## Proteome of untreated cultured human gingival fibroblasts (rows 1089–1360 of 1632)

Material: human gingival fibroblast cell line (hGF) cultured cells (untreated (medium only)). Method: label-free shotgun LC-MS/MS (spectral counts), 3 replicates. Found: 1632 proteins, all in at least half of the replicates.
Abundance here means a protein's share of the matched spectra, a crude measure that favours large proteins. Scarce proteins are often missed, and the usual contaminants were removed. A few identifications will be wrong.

Rank,Gene name,Share (%),Seen in
1089,HEBP1,0.017,3/3
1090,GPD2,0.017,3/3
1091,PRPSAP1,0.017,3/3
1092,ERO1A,0.017,3/3
1093,PRKCA,0.017,3/3
1094,SEC62,0.017,3/3
1095,UQCRH,0.017,3/3
1096,DUT,0.017,3/3
1097,PHPT1,0.017,3/3
1098,TRAP1,0.017,3/3
1099,EIF4A3,0.017,3/3
1100,MCM4,0.017,3/3
1101,SNX2,0.017,3/3
1102,ACSL1,0.017,3/3
1103,TXLNA,0.017,3/3
1104,KHDRBS1,0.017,3/3
1105,GFUS,0.017,3/3
1106,ITPRID2,0.017,3/3
1107,GREM1,0.017,2/3
1108,NAMPT,0.017,3/3
1109,ACO1,0.017,3/3
1110,RPS27,0.017,3/3
1111,DYNLRB2/DYNLRB1,0.017,3/3
1112,FBL,0.017,3/3
1113,THY1,0.017,3/3
1114,ATP6V1C1,0.017,3/3
1115,POGLUT3,0.017,3/3
1116,GALK1,0.017,3/3
1117,MT-CO2,0.017,3/3
1118,ADD1,0.017,3/3
1119,ADAM9,0.017,3/3
1120,SEC61B,0.017,3/3
1121,GLOD4,0.017,3/3
1122,PYM1,0.017,3/3
1123,NOP58,0.017,3/3
1124,ARHGEF2,0.017,3/3
1125,KCTD12,0.017,3/3
1126,UBA5,0.017,3/3
1127,UBA6,0.017,3/3
1128,ABHD14B,0.017,3/3
1129,QKI,0.017,3/3
1130,ANP32E,0.017,3/3
1131,NUP88,0.017,3/3
1132,COPS8,0.017,3/3
1133,MXRA8,0.017,3/3
1134,PITPNB,0.017,3/3
1135,EIF3K,0.017,3/3
1136,PTGIS,0.017,3/3
1137,TBC1D15,0.017,3/3
1138,TAOK1,0.017,3/3
1139,MIA3,0.017,3/3
1140,PRRC1,0.017,3/3
1141,RCC1,0.017,3/3
1142,DNAJA2,0.017,3/3
1143,MARS1,0.017,3/3
1144,METAP2,0.017,3/3
1145,RPL27,0.017,3/3
1146,PRKACA,0.017,3/3
1147,GLB1,0.017,3/3
1148,CDC42BPB,0.017,3/3
1149,OPA1,0.017,3/3
1150,PRPF40A,0.017,3/3
1151,CCDC6,0.017,3/3
1152,ATP13A1,0.017,3/3
1153,EMC1,0.017,3/3
1154,FAF2,0.017,3/3
1155,DNAJC10,0.017,3/3
1156,DDRGK1,0.017,3/3
1157,PCYT2,0.017,3/3
1158,CD276,0.017,3/3
1159,PREP,0.017,3/3
1160,EPS15L1,0.017,3/3
1161,LSS,0.017,3/3
1162,CHCHD3,0.017,3/3
1163,SPARC,0.017,3/3
1164,RAB13,0.017,3/3
1165,HMOX1,0.017,3/3
1166,BCLAF1,0.017,3/3
1167,UBE2V1,0.017,2/3
1168,MBOAT7,0.017,3/3
1169,HSD17B12,0.017,3/3
1170,HABP4,0.017,3/3
1171,HM13,0.017,3/3
1172,NEK9,0.017,3/3
1173,ACOX1,0.017,2/3
1174,ADAR,0.017,3/3
1175,CCN2,0.017,3/3
1176,PNP,0.017,2/3
1177,MAPK1,0.017,3/3
1178,ACTBL2,0.017,3/3
1179,SPCS2,0.015,2/3
1180,GLO1,0.015,2/3
1181,HPCAL1/HPCA,0.015,2/3
1182,ENDOD1,0.015,3/3
1183,IARS2,0.015,3/3
1184,C11orf68,0.015,3/3
1185,MOGS,0.015,3/3
1186,SRSF11,0.015,3/3
1187,UBXN4,0.015,3/3
1188,CNPY3,0.015,3/3
1189,EMD,0.015,3/3
1190,LOX,0.015,3/3
1191,ECM1,0.015,2/3
1192,DBN1,0.015,3/3
1193,MAP2K3/MAP2K6,0.015,3/3
1194,UBA2,0.015,3/3
1195,RBMS1,0.015,3/3
1196,DCTD,0.015,3/3
1197,SCAMP2,0.015,3/3
1198,GSTM3,0.015,3/3
1199,ARL1,0.015,3/3
1200,MTHFD1L,0.015,3/3
1201,RFTN1,0.015,3/3
1202,SSR1,0.015,3/3
1203,ATP6V1H,0.015,3/3
1204,SKIC8,0.015,3/3
1205,FAM114A2,0.015,3/3
1206,AKR1C3,0.015,3/3
1207,STRN,0.015,3/3
1208,TCERG1,0.015,3/3
1209,NRP1,0.015,3/3
1210,SIPA1L1,0.015,3/3
1211,KPNA3,0.015,3/3
1212,TRIM16,0.015,3/3
1213,PRAF2,0.015,3/3
1214,WDFY1,0.015,3/3
1215,STING1,0.015,3/3
1216,NAA50,0.015,3/3
1217,MOB1B/MOB1A,0.015,3/3
1218,TBL1XR1,0.015,3/3
1219,ATP5PO,0.015,3/3
1220,RAB35,0.015,3/3
1221,RHOG,0.015,3/3
1222,DDX19A/DDX19B,0.015,3/3
1223,ANO10,0.015,3/3
1224,CAMK2G,0.015,3/3
1225,XPO7,0.015,3/3
1226,CHTOP,0.015,3/3
1227,ADRM1,0.015,3/3
1228,NPTN,0.015,3/3
1229,FKBP11,0.015,3/3
1230,MAT2B,0.015,3/3
1231,RPL27A,0.015,3/3
1232,TRPV2,0.015,3/3
1233,GMPPB,0.015,3/3
1234,BLVRB,0.015,3/3
1235,ADSL,0.015,3/3
1236,DLAT,0.015,3/3
1237,MMP14,0.015,3/3
1238,PIN1,0.015,3/3
1239,GNS,0.015,3/3
1240,SARNP,0.015,3/3
1241,CMPK1,0.015,3/3
1242,RBM3,0.015,3/3
1243,TYMP,0.015,3/3
1244,ARSB,0.015,3/3
1245,PMPCA,0.015,3/3
1246,AP1S1,0.015,3/3
1247,SNRPF,0.015,3/3
1248,UBA7,0.015,3/3
1249,ECI1,0.015,3/3
1250,TCEA1/TCEA2,0.015,3/3
1251,COL5A1,0.015,3/3
1252,ATP1B3,0.015,3/3
1253,LAMP1,0.015,3/3
1254,NMT1,0.015,3/3
1255,ABCD1,0.015,3/3
1256,MT2A/MT1E/MT1G/…,0.015,3/3
1257,PPP3CA,0.015,3/3
1258,DST,0.015,3/3
1259,GMPPA,0.015,3/3
1260,XRN2,0.015,3/3
1261,RAB34,0.015,3/3
1262,TUBB2A,0.015,3/3
1263,SACM1L,0.015,3/3
1264,RPL36A,0.015,2/3
1265,APPL1,0.015,3/3
1266,SEC23IP,0.015,3/3
1267,PLCB3,0.015,3/3
1268,RELA,0.015,3/3
1269,SFXN1,0.015,3/3
1270,ITGA3,0.015,3/3
1271,SF1,0.015,3/3
1272,DDX46,0.015,3/3
1273,COPS7A,0.015,3/3
1274,DNAJB11,0.015,3/3
1275,FNDC3B,0.015,2/3
1276,FBN1,0.015,2/3
1277,SEC16A,0.015,2/3
1278,TES,0.014,3/3
1279,TIAL1,0.014,3/3
1280,PRKAA1,0.014,2/3
1281,SUN2,0.014,2/3
1282,CRK,0.012,2/3
1283,COPG2,0.012,2/3
1284,NHERF1,0.012,2/3
1285,EIF3M,0.012,2/3
1286,PDE5A,0.012,2/3
1287,RPL36AL,0.012,3/3
1288,UBE2M,0.012,3/3
1289,UBQLN1,0.012,3/3
1290,ABCF2,0.012,3/3
1291,PTK2B,0.012,3/3
1292,RAB10,0.012,3/3
1293,RPA1,0.012,3/3
1294,AFG3L2,0.012,3/3
1295,EIF2B3,0.012,3/3
1296,PSMB3,0.012,3/3
1297,STK24,0.012,3/3
1298,NOTCH2,0.012,3/3
1299,RAB23,0.012,3/3
1300,SH3GLB2,0.012,3/3
1301,SPATS2L,0.012,3/3
1302,SURF4,0.012,3/3
1303,PSMD14,0.012,3/3
1304,ARSA,0.012,3/3
1305,PCOLCE,0.012,3/3
1306,CLINT1,0.012,3/3
1307,EML3,0.012,3/3
1308,COLEC12,0.012,3/3
1309,PRNP,0.012,3/3
1310,PDXDC1,0.012,3/3
1311,COPS6,0.012,3/3
1312,VAMP5,0.012,3/3
1313,RDH10,0.012,3/3
1314,ATXN10,0.012,3/3
1315,H1-10,0.012,3/3
1316,MAN2B1,0.012,3/3
1317,WDR77,0.012,3/3
1318,SYAP1,0.012,3/3
1319,TGFB1I1,0.012,3/3
1320,ME1,0.012,3/3
1321,FIP1L1,0.012,2/3
1322,ARHGAP35,0.012,2/3
1323,DHRS4,0.012,2/3
1324,OTUB1,0.012,3/3
1325,STIM1,0.012,3/3
1326,DOCK7,0.012,3/3
1327,ZPR1,0.012,3/3
1328,GNAI3,0.012,3/3
1329,SMC1A,0.012,3/3
1330,PYCR2,0.012,3/3
1331,ITGA8,0.012,3/3
1332,SSRP1,0.012,3/3
1333,STT3A,0.012,3/3
1334,TOR1AIP2,0.012,3/3
1335,DOK1,0.012,3/3
1336,WFS1,0.012,3/3
1337,ANKRD28,0.012,3/3
1338,TPM2,0.012,3/3
1339,UBE2Z,0.012,3/3
1340,EIF4E,0.012,3/3
1341,PYCR1,0.012,3/3
1342,ABCF3,0.012,3/3
1343,GLUL,0.012,3/3
1344,SRSF2,0.012,3/3
1345,AP3M1,0.012,3/3
1346,PABPN1,0.012,3/3
1347,AHR,0.012,3/3
1348,SH3BGRL,0.012,3/3
1349,COPZ2,0.012,3/3
1350,CNPY4,0.012,3/3
1351,KIAA1217,0.012,3/3
1352,TMEM214,0.012,3/3
1353,DERA,0.012,3/3
1354,STK10,0.012,3/3
1355,HNRNPAB,0.012,3/3
1356,MAP2K2,0.012,3/3
1357,EIF2AK2,0.012,3/3
1358,AGFG1,0.012,3/3
1359,PPM1F,0.012,3/3
1360,SYNPO,0.012,3/3